== Homo sapiens TPST2 – Protein-tyrosine sulfotransferase 2 ==

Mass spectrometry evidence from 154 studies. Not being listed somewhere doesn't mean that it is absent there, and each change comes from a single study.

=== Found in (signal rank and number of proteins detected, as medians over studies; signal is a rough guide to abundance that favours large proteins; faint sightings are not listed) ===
exocrine pancreas parenchyma — no. 200 of 5900 (1 study)
blastocyst — no. 790 of 5800 (1 study)
2-cell embryo — no. 940 of 6100 (1 study)
pancreas — no. 680 of 2600 (5 studies, 68 to 1500)
germinal vesicle oocytes — no. 1000 of 6000 (1 study)
exocrine pancreas — no. 1400 of 5800 (2 studies, 1000 to 1800)
platelets — no. 1300 of 3500 (5 studies, 900 to 1500)
urine — no. 1300 of 2200 (3 studies, 1200 to 1600)
iPSC-derived endothelial cells — no. 2400 of 6700 (1 study)
HK-2 cells — no. 2000 of 4600 (2 studies, 1200 to 2900)
liver spheroids — no. 2400 of 5900 (1 study)
hepatic stellate cells — no. 2600 of 6400 (1 study)
monocyte-derived macrophages — no. 2500 of 5800 (3 studies, 1700 to 3700)
induced hepatocytes — no. 2500 of 5900 (1 study)
blood — no. 2000 of 3400 (1 study)
iPSC-derived astrocytes (Homo sapiens with JC polyomavirus) — no. 3100 of 7600 (1 study)
ERα-CALUX cells — no. 2500 of 4700 (1 study)
pancreatic islets — no. 2800 of 5800 (2 studies, 1300 to 4200)
iPSC-derived astrocytes — no. 3000 of 6800 (3 studies, 2800 to 3300)
fibroblasts — no. 3200 of 7300 (1 study)
blood platelets — no. 2300 of 3700 (2 studies, 1900 to 2600)
fibroblasts (Homo sapiens with Murine respirovirus) — no. 3200 of 7300 (1 study)
astrocytes — no. 2900 of 5600 (1 study)
bone marrow mesenchymal stromal cells — no. 3000 of 5800 (1 study)
astrocytes (Homo sapiens with Human immunodeficiency virus 1 with Severe acute respiratory syndrome coronavirus 2) — no. 3000 of 5600 (1 study)
hepatocytes — no. 2900 of 5100 (3 studies, 1800 to 3100)
embryonic stem cells — no. 3400 of 6900 (1 study)
dermal fibroblasts — no. 2600 of 4000 (2 studies, 1800 to 3400)
Huh7 cells — no. 4300 of 11000 (1 study)
astrocytes (Homo sapiens with Severe acute respiratory syndrome coronavirus 2) — no. 3100 of 5600 (1 study)
peripheral blood mononuclear cells — no. 3400 of 6500 (2 studies, 3000 to 3800)
occipital artery — no. 2700 of 4200 (1 study)
hESC-derived organoids — no. 3600 of 7200 (1 study)
osteoblasts — no. 3600 of 7100 (1 study)
MM.1S cells — no. 3600 of 6800 (3 studies, 3200 to 4500)
trophectoderm-like cells — no. 4100 of 8600 (1 study)
iPSC-derived cardiomyocytes — no. 4100 of 8600 (2 studies, 3900 to 4300)
HUVEC — no. 3800 of 7300 (2 studies, 3100 to 4500)
skin fibroblasts — no. 3800 of 7300 (2 studies, 3200 to 4400)
liver endothelial cells — no. 4100 of 8400 (1 study)
iPSC-derived macrophages — no. 3800 of 7200 (2 studies, 3000 to 4600)
U2OS cells — no. 4000 of 7600 (7 studies, 2200 to 5100)
glioma stem cells — no. 3800 of 7000 (1 study)
pelvis bone marrow — no. 3400 of 5500 (1 study)
IMR-90 cells — no. 4000 of 7500 (1 study)
HFFF-TERT fibroblasts (Homo sapiens with Human betaherpesvirus 5) — no. 4000 of 7000 (2 studies, 3400 to 4500)
adrenal gland — no. 3800 of 6300 (1 study)
blood outgrowth endothelial cells — no. 4400 of 8300 (1 study)
cardiac endothelial cells — no. 4400 of 8400 (1 study)
endothelial colony forming cells — no. 4400 of 8300 (1 study)
kidney endothelial cells — no. 4400 of 8500 (1 study)
CD4+ T cells — no. 4200 of 7700 (1 study)
induced pluripotent stem cells — no. 4300 of 7900 (7 studies, 1700 to 6600)
craniopharyngioma — no. 3500 of 5300 (1 study)
BJ-5ta cells — no. 3900 of 6400 (1 study)
giant cell tumor of bone cells — no. 4100 of 7000 (1 study)
lung endothelial cells — no. 4500 of 8500 (1 study)
umbilical vein endothelial cells — no. 4000 of 6500 (1 study)
proximal tubular epithelial cells — no. 4000 of 6400 (1 study)
TEX cells — no. 4100 of 6800 (1 study)
liver — no. 4000 of 6000 (3 studies, 3300 to 5500)
MRC-5 cells (Homo sapiens with Simian adenovirus Y25 with Severe acute respiratory syndrome coronavirus 2) — no. 3900 of 5900 (1 study)
pluripotent stem cells — no. 3900 of 5600 (1 study)
THP-1 macrophages — no. 3800 of 5500 (1 study)
metastatic pancreatic ductal adenocarcinoma tumor — no. 4300 of 7000 (1 study)
HFFF-TERT fibroblasts (Homo sapiens with human cytomegalovirus) — no. 4000 of 5800 (1 study)
cultured cancer cells — no. 4800 of 8300 (1 study)
aortic endothelial cells — no. 5000 of 8600 (1 study)
valve interstitial cells — no. 4700 of 7600 (1 study)
microglia — no. 4600 of 7200 (1 study)
JJN-3 cells — no. 4900 of 8400 (1 study)
brain endothelial cells — no. 5000 of 8500 (1 study)
K562 cells — no. 4700 of 7600 (10 studies, middle half 3300 to 5000)
bone marrow mesenchymal stem cells — no. 4600 of 7100 (1 study)
HFFF2 cells — no. 4500 of 6700 (1 study)
pancreatic tumor — no. 5000 of 8200 (2 studies, 4100 to 5900)
ARPE-19 cells — no. 5000 of 8300 (1 study)
placenta barrier model — no. 4700 of 7000 (1 study)
1BR3-hTERT cells — no. 4900 of 7400 (1 study)
HFFF2 cells (Homo sapiens with Human betaherpesvirus 5) — no. 4700 of 6800 (1 study)
HEK293T cells — no. 5000 of 7600 (1 study)
N/TERT-1 keratinocytes — no. 4800 of 6900 (1 study)
hTERT RPE-1 cells — no. 5200 of 7800 (2 studies, 4700 to 5600)
NCI-H929 cells — no. 5500 of 8500 (1 study)
ovarian tumor — no. 5600 of 8900 (1 study)
leukemic stem/progenitor cells — no. 5300 of 7800 (1 study)
SK-MEL-28 cells — no. 6300 of 11000 (1 study)
KYSE-270 cells — no. 5500 of 8300 (1 study)
LS180 cells — no. 6400 of 11000 (1 study)
NALM-6 cells — no. 5500 of 8100 (1 study)
MDA-MB-231 cells — no. 6000 of 9300 (2 studies, 5800 to 6200)
D283 Med cells — no. 6300 of 9600 (1 study)
HCT116 cells — no. 7100 of 11000 (1 study)
HEK293 cells — no. 7200 of 11000 (1 study)
1321N1 cells — no. 7400 of 11000 (1 study)

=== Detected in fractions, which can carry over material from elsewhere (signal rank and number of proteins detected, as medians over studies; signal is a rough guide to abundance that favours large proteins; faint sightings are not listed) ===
AMO-1 cells, cell surface — no. 210 of 3300 (1 study)
iPSC-derived astrocytes, culture medium — no. 890 of 3100 (1 study)
glioblastoma cells, mitochondria-associated membranes — no. 1500 of 7500 (1 study)

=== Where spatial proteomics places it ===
Golgi apparatus — U2OS cells, THP-1 cells
golgi apparatus — Flp-In 293 cells, THP-1 cells

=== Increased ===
cultured human cells | FBL knockdown vs scrambled control, 96 h | 1.4x (n=3)
human HEK293T cells | chronic heat stress 39 °C for 4 days vs 37 °C, wild type | 1.9x (n=3)
human HFF-1 foreskin fibroblasts | HCMV infection (72 h) vs mock, in ZAP knockout cells | quantified only in KO HCMV 72h (n=4)
cell surface of human HF-TERT fibroblasts infected with HCMV for 72 h | HCMV lacking UL148 vs wild-type HCMV | 2.4x (n=2)
human HMC3 microglial cells | narciclasine (24 h) vs DMSO | 1.6x (n=3)
human HMC3 microglial cells | Torin2 (24 h) vs DMSO | 2x (n=3)
small extracellular vesicles from the supernatant of human iPSC-derived astrocytes | JC polyomavirus infection (day 21) vs mock infection | quantified only in JCPyV D21 (n=4)
human Ff-I01 iPSCs differentiated into hepatocyte-like cells in 2D culture | day 4 of differentiation vs day 0 iPSCs | 1.8x (n=2)
human Ff-I01 iPSCs differentiated into hepatocyte-like cells in 2D culture | day 11 of differentiation vs day 0 iPSCs | 1.4x (n=3)
human Ff-I01 iPSCs differentiated into hepatocyte-like cells in 2D culture | day 13 of differentiation vs day 0 iPSCs | 1.9x (n=3)
human Ff-I01 iPSCs differentiated into hepatocyte-like cells in 2D culture | day 17 of differentiation vs day 0 iPSCs | 1.8x (n=2)
human K562 cells with SNORD91A gene inactivated | PMA vs untreated, in SNORD91A-inactivated cells | 1.6x (n=4)
human K562 leukemia cells | CDS2 knockout vs control sgRNA | 1.6x (n=4)
lysosomes isolated by Lyso-IP from human K562 CRISPRi cells (total lysosomal extract) | ATP6V1E1 knockdown vs non-targeting control | 1.6x (n=3)
liver tissue of hepatocellular carcinoma patients | hepatocellular carcinoma tumor vs matched adjacent non-tumor tissue | 2.8x (n=8)
human LNCaP cells | compound T (48 h) vs DMSO | 1.6x (n=3)
human PaTu-8902 pancreatic cancer cells | 500 nM brequinar (7 days) vs DMSO | 1.4x (n=3)
human PaTu-8902 pancreatic cancer cells | 5 uM brequinar (7 days) vs DMSO | 1.5x (n=3)
human RPE1 cells arrested in G1 with palbociclib | palbociclib alone (enlarged) vs palbociclib plus Torin1 for 6 days | 2x (n=3)
human RPE1 cells arrested in G1 with palbociclib | enlarged cells vs contact-inhibited cells, both in palbociclib for 6 days | 1.3x (n=3)
human SEM B-cell acute lymphoblastic leukemia cells carrying an auxin-inducible degron on CTCF | CTCF degradation by IAA (48 h) vs untreated | 1.3x (n=3)
human UM-Chor1 chordoma cells expressing Cas9 | TBXT-inhibiting DARPin D4 vs control DARPin E3_5, both with non-targeting sgRNA | 3.4x (n=3)

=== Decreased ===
cultured human cells (FamC set) | Torin vs DMSO | 1.3x (n=4)
embryoid bodies differentiated from human H9 embryonic stem cells vs human H9 embryonic stem cells | embryoid body differentiation vs undifferentiated stem cells | 1.6x (n=3)
patient-derived GNS166 glioma stem cells cultured as adherent neural stem cell cultures | 5 µM FRB44 vs untreated | 1.6x (n=4)
human HEK cells with inducible His-tagged SPG7 | doxycycline-induced SPG7 E409Q vs uninduced (DMSO) | 1.8x (n=5)
human HEK293T cells | 0.2 mM CoCl2 (24 h) vs untreated | 1.7x (n=3)
human iPSC-derived cells carrying doxycycline-inducible NGN2, cultured feeder-free | day 7 of neuronal induction vs undifferentiated iPSCs | quantified only in iPSC (n=3)
human iPSC-derived cells carrying doxycycline-inducible NGN2, cultured feeder-free | day 14 of neuronal induction vs undifferentiated iPSCs | quantified only in iPSC (n=3)
human KOLF2.1J iPSCs differentiated into neurons in culture | day 3 of neuronal differentiation vs undifferentiated iPSCs | 3.7x (n=5)
human KOLF2.1J iPSCs differentiated into neurons in culture | day 7 of neuronal differentiation vs undifferentiated iPSCs | 5.2x (n=5)
human KOLF2.1J iPSCs differentiated into neurons in culture | day 10 of neuronal differentiation vs undifferentiated iPSCs | 6.6x (n=5)
human KOLF2.1J iPSCs differentiated into neurons in culture | day 14 of neuronal differentiation vs undifferentiated iPSCs | 4.4x (n=5); this study has 2 more such comparisons
RNA-crosslinked protein interphase (OOPS) from human KU812 cells | RUNX1 depletion vs control | 1.9x (n=3)
human LNCaP prostate cancer cells vs human RWPE-1 benign prostate epithelial cells | LNCaP prostate cancer cells vs benign RWPE-1 cells, both in MEM | 2.3x (n=3)
formalin-fixed paraffin-embedded pancreas tissue from people | acinar cell carcinoma vs normal | 4.2x (n=9)
formalin-fixed paraffin-embedded pancreas tissue from people | pancreatoblastoma vs normal | quantified only in normal (n=9)
formalin-fixed paraffin-embedded pancreas tissue from people | pancreatic ductal adenocarcinoma vs normal | quantified only in normal (n=9)
human PC3 prostate cancer cells vs human RWPE-1 benign prostate epithelial cells | PC3 prostate cancer cells vs benign RWPE-1 cells, both in MEM | quantified only in RWPE-1 MEM (n=3)
human SKOV3-IP1 ovarian cancer cells | 500 nM decitabine vs untreated | 5.4x (n=3)
human naive pluripotent stem cells differentiated in 2D culture toward trophectoderm | 2% DMSO vs N2B27 medium without DMSO | 2.9x
human U-2 OS osteosarcoma cells | CPSF6 knockdown vs non-silencing control, both at 37 °C | 1.7x (n=4)

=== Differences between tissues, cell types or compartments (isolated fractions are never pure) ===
Homo sapiens A549 cells | late vs early endosomes, infected without amphotericin B | 2.5x lower (n=3)
cortical brain tissue of healthy adult humans | isolated cerebral vessels vs bulk cortical tissue | 7.4x higher (n=4)
extracellular vesicles from human MDA-MB-231 breast cancer cells | MoVes vs small EVs | 9.9x higher (n=3)
Homo sapiens | ductal organoids vs exocrine tissue | quantified only in Exocrine tissue (n=2)
Homo sapiens | islets vs exocrine tissue, non-pregnant | 4.2x lower (n=6)
Homo sapiens | fibroblast-like synoviocytes vs mesenchymal stromal cells | 12x lower (n=5)